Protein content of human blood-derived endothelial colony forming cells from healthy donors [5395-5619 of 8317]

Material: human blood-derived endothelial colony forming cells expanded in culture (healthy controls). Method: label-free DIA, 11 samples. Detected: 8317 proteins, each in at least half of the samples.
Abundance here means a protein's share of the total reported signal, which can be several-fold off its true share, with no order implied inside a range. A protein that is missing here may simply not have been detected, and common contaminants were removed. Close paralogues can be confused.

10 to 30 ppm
{"symbol": "ABHD6", "protein": "Monoacylglycerol lipase ABHD6"}
{"symbol": "ACACB/ACACA", "protein": "Acetyl-CoA carboxylase 2"}
{"symbol": "AGTRAP", "protein": "Type-1 angiotensin II receptor-associated protein"}
{"symbol": "ALG3", "protein": "Dol-P-Man:Man(5)GlcNAc(2)-PP-Dol alpha-1,3-mannosyltransferase"}
{"symbol": "ALKBH4", "protein": "Alpha-ketoglutarate-dependent dioxygenase alkB homolog 4"}
{"symbol": "ANKLE2", "protein": "Ankyrin repeat and LEM domain-containing protein 2"}
{"symbol": "ANKZF1", "protein": "tRNA endonuclease ANKZF1"}
{"symbol": "ANTXR2", "protein": "Anthrax toxin receptor 2"}
{"symbol": "AP4S1", "protein": "AP-4 complex subunit sigma-1"}
{"symbol": "APH1A", "protein": "Gamma-secretase subunit APH-1A"}
{"symbol": "ARFIP2", "protein": "Arfaptin-2"}
{"symbol": "ARID1B", "protein": "AT-rich interactive domain-containing protein 1B"}
{"symbol": "ARK2N", "protein": "Protein ARK2N"}
{"symbol": "ARL10", "protein": "ADP-ribosylation factor-like protein 10"}
{"symbol": "ATPAF1", "protein": "ATP synthase mitochondrial F1 complex assembly factor 1"}
{"symbol": "ATRN", "protein": "Attractin"}
{"symbol": "AUH", "protein": "Methylglutaconyl-CoA hydratase, mitochondrial"}
{"symbol": "B3GALT6", "protein": "Beta-1,3-galactosyltransferase 6"}
{"symbol": "B4GAT1", "protein": "Beta-1,4-glucuronyltransferase 1"}
{"symbol": "BAZ1A", "protein": "Bromodomain adjacent to zinc finger domain protein 1A"}
{"symbol": "BBLN", "protein": "Bublin coiled-coil protein"}
{"symbol": "BCAR3", "protein": "Breast cancer anti-estrogen resistance protein 3"}
{"symbol": "BMPR2", "protein": "Bone morphogenetic protein receptor type-2"}
{"symbol": "BORCS8", "protein": "BLOC-1-related complex subunit 8"}
{"symbol": "BRAF", "protein": "Serine/threonine-protein kinase B-raf"}
{"symbol": "C6orf47", "protein": "Uncharacterized protein C6orf47"}
{"symbol": "C9orf78", "protein": "Splicing factor C9orf78"}
{"symbol": "CAMSAP1", "protein": "Calmodulin-regulated spectrin-associated protein 1"}
{"symbol": "CAPN5", "protein": "Calpain-5"}
{"symbol": "CARMIL1", "protein": "F-actin-uncapping protein LRRC16A"}
{"symbol": "CCDC137", "protein": "Coiled-coil domain-containing protein 137"}
{"symbol": "CCDC85B", "protein": "Coiled-coil domain-containing protein 85B"}
{"symbol": "CDK11A", "protein": "Cyclin-dependent kinase 11A"}
{"symbol": "CDKAL1", "protein": "Threonylcarbamoyladenosine tRNA methylthiotransferase"}
{"symbol": "CDR2", "protein": "Cerebellar degeneration-related protein 2"}
{"symbol": "CDR2L", "protein": "Cerebellar degeneration-related protein 2-like"}
{"symbol": "CEP41", "protein": "Centrosomal protein of 41 kDa"}
{"symbol": "CEP68", "protein": "Centrosomal protein of 68 kDa"}
{"symbol": "CHAC2", "protein": "Glutathione-specific gamma-glutamylcyclotransferase 2"}
{"symbol": "CLSTN1", "protein": "Calsyntenin-1"}
{"symbol": "CNNM3", "protein": "Metal transporter CNNM3"}
{"symbol": "COG8", "protein": "Conserved oligomeric Golgi complex subunit 8"}
{"symbol": "CPNE5", "protein": "Copine-5"}
{"symbol": "CROCC", "protein": "Rootletin"}
{"symbol": "CTSH", "protein": "Pro-cathepsin H"}
{"symbol": "CTU1", "protein": "Cytoplasmic tRNA 2-thiolation protein 1"}
{"symbol": "CYP2S1", "protein": "Cytochrome P450 2S1"}
{"symbol": "DDHD2", "protein": "Triacylglycerol hydrolase DDHD2"}
{"symbol": "DDX31", "protein": "ATP-dependent DNA helicase DDX31"}
{"symbol": "DDX51", "protein": "ATP-dependent RNA helicase DDX51"}
{"symbol": "DHPS", "protein": "Deoxyhypusine synthase"}
{"symbol": "DICER1", "protein": "Endoribonuclease Dicer"}
{"symbol": "DNAAF10", "protein": "Dynein axonemal assembly factor 10"}
{"symbol": "DNAJC21", "protein": "DnaJ homolog subfamily C member 21"}
{"symbol": "DNAJC5", "protein": "DnaJ homolog subfamily C member 5"}
{"symbol": "DPH1", "protein": "2-(3-amino-3-carboxypropyl)histidine synthase subunit 1"}
{"symbol": "DPH5", "protein": "Diphthine methyl ester synthase"}
{"symbol": "DVL2", "protein": "Segment polarity protein dishevelled homolog DVL-2"}
{"symbol": "DVL3", "protein": "Segment polarity protein dishevelled homolog DVL-3"}
{"symbol": "E2F4", "protein": "Transcription factor E2F4"}
{"symbol": "EFEMP2", "protein": "EGF-containing fibulin-like extracellular matrix protein 2"}
{"symbol": "EHMT2", "protein": "Histone-lysine N-methyltransferase EHMT2"}
{"symbol": "EIF2AK3", "protein": "Eukaryotic translation initiation factor 2-alpha kinase 3"}
{"symbol": "EIF4E3", "protein": "Eukaryotic translation initiation factor 4E type 3"}
{"symbol": "ELP6", "protein": "Elongator complex protein 6"}
{"symbol": "ENPP4", "protein": "Bis(5'-adenosyl)-triphosphatase ENPP4"}
{"symbol": "ERCC1", "protein": "DNA excision repair protein ERCC-1"}
{"symbol": "ERCC4", "protein": "DNA repair endonuclease XPF"}
{"symbol": "ESM1", "protein": "Endothelial cell-specific molecule 1"}
{"symbol": "F10", "protein": "Coagulation factor X"}
{"symbol": "F8A1", "protein": "40-kDa huntingtin-associated protein"}
{"symbol": "FBXO30", "protein": "F-box only protein 30"}
{"symbol": "FHIP1B", "protein": "FHF complex subunit HOOK-interacting protein 1B"}
{"symbol": "FPGT", "protein": "Fucose-1-phosphate guanylyltransferase"}
{"symbol": "GABPB1", "protein": "GA-binding protein subunit beta-1"}
{"symbol": "GATB", "protein": "Glutamyl-tRNA(Gln) amidotransferase subunit B, mitochondrial"}
{"symbol": "GNB1L", "protein": "Guanine nucleotide-binding protein subunit beta-like protein 1"}
{"symbol": "GTF2H5", "protein": "General transcription factor IIH subunit 5"}
{"symbol": "GTPBP6", "protein": "Putative GTP-binding protein 6"}
{"symbol": "HDAC4", "protein": "Histone deacetylase 4"}
{"symbol": "HDHD3", "protein": "Haloacid dehalogenase-like hydrolase domain-containing protein 3"}
{"symbol": "HIRA", "protein": "Protein HIRA"}
{"symbol": "HLCS", "protein": "Biotin--protein ligase"}
{"symbol": "HLTF", "protein": "Helicase-like transcription factor"}
{"symbol": "HSD17B8", "protein": "(3R)-3-hydroxyacyl-CoA dehydrogenase"}
{"symbol": "HSPB6", "protein": "Heat shock protein beta-6"}
{"symbol": "IGF2", "protein": "Insulin-like growth factor 2"}
{"symbol": "IGFBP5", "protein": "Insulin-like growth factor-binding protein 5"}
{"symbol": "ITGA11", "protein": "Integrin alpha-11"}
{"symbol": "JUN", "protein": "Transcription factor Jun"}
{"symbol": "JUND", "protein": "Transcription factor JunD"}
{"symbol": "KIFAP3", "protein": "Kinesin-associated protein 3"}
{"symbol": "KLHL18", "protein": "Kelch-like protein 18"}
{"symbol": "KLHL20", "protein": "Kelch-like protein 20"}
{"symbol": "KMT2A", "protein": "Histone-lysine N-methyltransferase 2A"}
{"symbol": "KRT8", "protein": "Keratin, type II cytoskeletal 8"}
{"symbol": "KXD1", "protein": "KxDL motif-containing protein 1"}
{"symbol": "L2HGDH", "protein": "L-2-hydroxyglutarate dehydrogenase, mitochondrial"}
{"symbol": "LLGL1", "protein": "Lethal(2) giant larvae protein homolog 1"}
{"symbol": "LRCH4", "protein": "Leucine-rich repeat and calponin homology domain-containing protein 4"}
{"symbol": "LRRC41", "protein": "Leucine-rich repeat-containing protein 41"}
{"symbol": "MCOLN1", "protein": "Mucolipin-1"}
{"symbol": "MCTP1", "protein": "Multiple C2 and transmembrane domain-containing protein 1"}
{"symbol": "MED20", "protein": "Mediator of RNA polymerase II transcription subunit 20"}
{"symbol": "MED23", "protein": "Mediator of RNA polymerase II transcription subunit 23"}
{"symbol": "MED24", "protein": "Mediator of RNA polymerase II transcription subunit 24"}
{"symbol": "MED4", "protein": "Mediator of RNA polymerase II transcription subunit 4"}
{"symbol": "MEF2D", "protein": "Myocyte-specific enhancer factor 2D"}
{"symbol": "MEGF8", "protein": "Multiple epidermal growth factor-like domains protein 8"}
{"symbol": "MEN1", "protein": "Menin"}
{"symbol": "MICALL2", "protein": "MICAL-like protein 2"}
{"symbol": "MLF2", "protein": "Myeloid leukemia factor 2"}
{"symbol": "MORC3", "protein": "MORC family CW-type zinc finger protein 3"}
{"symbol": "MZT2A", "protein": "Mitotic-spindle organizing protein 2A"}
{"symbol": "NADK2", "protein": "NAD kinase 2, mitochondrial"}
{"symbol": "NDEL1", "protein": "Nuclear distribution protein nudE-like 1"}
{"symbol": "NDUFV3", "protein": "NADH dehydrogenase [ubiquinone] flavoprotein 3, mitochondrial"}
{"symbol": "NEXN", "protein": "Nexilin"}
{"symbol": "NGDN", "protein": "Neuroguidin"}
{"symbol": "NME6", "protein": "Nucleoside diphosphate kinase 6"}
{"symbol": "NOL3", "protein": "Nucleolar protein 3"}
{"symbol": "NOSTRIN", "protein": "Nostrin"}
{"symbol": "NOTCH4", "protein": "Neurogenic locus notch homolog protein 4"}
{"symbol": "NRBF2", "protein": "Nuclear receptor-binding factor 2"}
{"symbol": "NSMCE4A", "protein": "Non-structural maintenance of chromosomes element 4 homolog A"}
{"symbol": "NUS1", "protein": "Dehydrodolichyl diphosphate synthase complex subunit NUS1"}
{"symbol": "PATL1", "protein": "Protein PAT1 homolog 1"}
{"symbol": "PCBD2", "protein": "Pterin-4-alpha-carbinolamine dehydratase 2"}
{"symbol": "PGS1", "protein": "CDP-diacylglycerol--glycerol-3-phosphate 3-phosphatidyltransferase, mitochondrial"}
{"symbol": "PHAF1", "protein": "Phagosome assembly factor 1"}
{"symbol": "PHF2", "protein": "Lysine-specific demethylase PHF2"}
{"symbol": "PISD", "protein": "Phosphatidylserine decarboxylase proenzyme, mitochondrial"}
{"symbol": "PKP4", "protein": "Plakophilin-4"}
{"symbol": "PLA2R1", "protein": "Secretory phospholipase A2 receptor"}
{"symbol": "PLEKHG1", "protein": "Pleckstrin homology domain-containing family G member 1"}
{"symbol": "PLEKHG2", "protein": "Pleckstrin homology domain-containing family G member 2"}
{"symbol": "POLD3", "protein": "DNA polymerase delta subunit 3"}
{"symbol": "POLR3A", "protein": "DNA-directed RNA polymerase III subunit RPC1"}
{"symbol": "POMGNT1", "protein": "Protein O-linked-mannose beta-1,2-N-acetylglucosaminyltransferase 1"}
{"symbol": "PPCDC", "protein": "Phosphopantothenoylcysteine decarboxylase"}
{"symbol": "PPP4R3B/PPP4R3A", "protein": "Serine/threonine-protein phosphatase 4 regulatory subunit 3B"}
{"symbol": "PPTC7", "protein": "Protein phosphatase PTC7 homolog"}
{"symbol": "PRKD1", "protein": "Serine/threonine-protein kinase D1"}
{"symbol": "PRPF39", "protein": "Pre-mRNA-processing factor 39"}
{"symbol": "PRTFDC1", "protein": "Phosphoribosyltransferase domain-containing protein 1"}
{"symbol": "PXK", "protein": "PX domain-containing protein kinase-like protein"}
{"symbol": "R3HCC1", "protein": "R3H and coiled-coil domain-containing protein 1"}
{"symbol": "R3HDM1", "protein": "R3H domain-containing protein 1"}
{"symbol": "RAB6B", "protein": "Ras-related protein Rab-6B"}
{"symbol": "RANBP9", "protein": "Ran-binding protein 9"}
{"symbol": "RBM19", "protein": "Probable RNA-binding protein 19"}
{"symbol": "RBM6", "protein": "RNA-binding protein 6"}
{"symbol": "RFC1", "protein": "Replication factor C subunit 1"}
{"symbol": "RICTOR", "protein": "Rapamycin-insensitive companion of mTOR"}
{"symbol": "RINT1", "protein": "RAD50-interacting protein 1"}
{"symbol": "RNF170", "protein": "E3 ubiquitin-protein ligase RNF170"}
{"symbol": "RNF185", "protein": "E3 ubiquitin-protein ligase RNF185"}
{"symbol": "RPAIN", "protein": "RPA-interacting protein"}
{"symbol": "RPS6KA1", "protein": "Ribosomal protein S6 kinase alpha-1"}
{"symbol": "RPS6KC1", "protein": "Ribosomal protein S6 kinase delta-1"}
{"symbol": "SAMD4B", "protein": "Protein Smaug homolog 2"}
{"symbol": "SCARB1", "protein": "Scavenger receptor class B member 1"}
{"symbol": "SDSL", "protein": "Serine dehydratase-like"}
{"symbol": "SESN2", "protein": "Sestrin-2"}
{"symbol": "SHKBP1", "protein": "SH3KBP1-binding protein 1"}
{"symbol": "SLC1A4", "protein": "Neutral amino acid transporter A"}
{"symbol": "SLC25A52/SLC25A51", "protein": "Mitochondrial nicotinamide adenine dinucleotide transporter SLC25A52"}
{"symbol": "SLC27A2", "protein": "Long-chain fatty acid transport protein 2"}
{"symbol": "SLC7A5", "protein": "Large neutral amino acids transporter small subunit 1"}
{"symbol": "SLC9A6", "protein": "Sodium/hydrogen exchanger 6"}
{"symbol": "SLX9", "protein": "Ribosome biogenesis protein SLX9 homolog"}
{"symbol": "SMC2", "protein": "Structural maintenance of chromosomes protein 2"}
{"symbol": "SMPDL3A", "protein": "Cyclic GMP-AMP phosphodiesterase SMPDL3A"}
{"symbol": "SPOUT1", "protein": "28S rRNA (uridine-N(3))-methyltransferase"}
{"symbol": "SRCAP", "protein": "Helicase SRCAP"}
{"symbol": "STS", "protein": "Steryl-sulfatase"}
{"symbol": "SUFU", "protein": "Suppressor of fused homolog"}
{"symbol": "SYNE1", "protein": "Nesprin-1"}
{"symbol": "TAF6L", "protein": "TAF6-like RNA polymerase II p300/CBP-associated factor-associated factor 65 kDa subunit 6L"}
{"symbol": "TBC1D22B", "protein": "TBC1 domain family member 22B"}
{"symbol": "TECPR1", "protein": "Tectonin beta-propeller repeat-containing protein 1"}
{"symbol": "TERF2", "protein": "Telomeric repeat-binding factor 2"}
{"symbol": "THAP11", "protein": "THAP domain-containing protein 11"}
{"symbol": "THTPA", "protein": "Thiamine-triphosphatase"}
{"symbol": "TMCC1", "protein": "Transmembrane and coiled-coil domains protein 1"}
{"symbol": "TMEM222", "protein": "Transmembrane protein 222"}
{"symbol": "TMEM259", "protein": "Membralin"}
{"symbol": "TMEM35A", "protein": "Novel acetylcholine receptor chaperone"}
{"symbol": "TMLHE", "protein": "Trimethyllysine dioxygenase, mitochondrial"}
{"symbol": "TNFRSF10C", "protein": "Tumor necrosis factor receptor superfamily member 10C"}
{"symbol": "TNFSF18", "protein": "Tumor necrosis factor ligand superfamily member 18"}
{"symbol": "TRABD", "protein": "TraB domain-containing protein"}
{"symbol": "TRIM38", "protein": "E3 ubiquitin-protein ligase TRIM38"}
{"symbol": "TRIM44", "protein": "Tripartite motif-containing protein 44"}
{"symbol": "TRMT1L", "protein": "tRNA (guanine(27)-N(2))-dimethyltransferase"}
{"symbol": "TRMU", "protein": "Mitochondrial tRNA-specific 2-thiouridylase 1"}
{"symbol": "TRPM4", "protein": "Transient receptor potential cation channel subfamily M member 4"}
{"symbol": "TRPT1", "protein": "tRNA 2'-phosphotransferase 1"}
{"symbol": "TSPAN4", "protein": "Tetraspanin-4"}
{"symbol": "TTL", "protein": "Tubulin--tyrosine ligase"}
{"symbol": "TUBB1", "protein": "Tubulin beta-1 chain"}
{"symbol": "TUBGCP4", "protein": "Gamma-tubulin complex component 4"}
{"symbol": "TVP23B", "protein": "Golgi apparatus membrane protein TVP23 homolog B"}
{"symbol": "UBASH3B", "protein": "Ubiquitin-associated and SH3 domain-containing protein B"}
{"symbol": "UBE2F", "protein": "NEDD8-conjugating enzyme UBE2F"}
{"symbol": "USP13", "protein": "Ubiquitin carboxyl-terminal hydrolase 13"}
{"symbol": "VEPH1", "protein": "Ventricular zone-expressed PH domain-containing protein homolog 1"}
{"symbol": "VSIG10L", "protein": "V-set and immunoglobulin domain-containing protein 10-like"}
{"symbol": "WAC", "protein": "WW domain-containing adapter protein with coiled-coil"}
{"symbol": "WARS2", "protein": "Tryptophan--tRNA ligase, mitochondrial"}
{"symbol": "WASHC2C", "protein": "WASH complex subunit 2C"}
{"symbol": "WDR45B", "protein": "WD repeat domain phosphoinositide-interacting protein 3"}
{"symbol": "WDTC1", "protein": "WD and tetratricopeptide repeats protein 1"}
{"symbol": "WWC2", "protein": "Protein WWC2"}
{"symbol": "XPO6", "protein": "Exportin-6"}
{"symbol": "YJU2", "protein": "Splicing factor YJU2"}
{"symbol": "YJU2B", "protein": "Probable splicing factor YJU2B"}
{"symbol": "ZC3H13", "protein": "Zinc finger CCCH domain-containing protein 13"}
{"symbol": "ZFAND2B", "protein": "AN1-type zinc finger protein 2B"}
{"symbol": "ZFP36L1", "protein": "mRNA decay activator protein ZFP36L1"}
{"symbol": "ZFYVE26", "protein": "Zinc finger FYVE domain-containing protein 26"}
{"symbol": "ZMIZ1", "protein": "Zinc finger MIZ domain-containing protein 1"}
{"symbol": "ZNF512B", "protein": "Zinc finger protein 512B"}
{"symbol": "ZNF830", "protein": "Zinc finger protein 830"}
{"symbol": "ZNHIT2", "protein": "Zinc finger HIT domain-containing protein 2"}